## Entamoeba histolytica CP5 (Cysteine proteinase) [Q95030]

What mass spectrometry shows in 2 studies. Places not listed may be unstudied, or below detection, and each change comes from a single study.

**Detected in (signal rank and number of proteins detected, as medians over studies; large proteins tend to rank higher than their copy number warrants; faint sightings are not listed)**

  cultured cells; no. 180 of 1800 (1 study)
  3D intestinal model (Homo sapiens with Entamoeba histolytica); no. 810 of 1200 (1 study)

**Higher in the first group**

  3D intestinal tissue model of human colon; Entamoeba histolytica infection vs uninfected: quantified only in infected (n=3)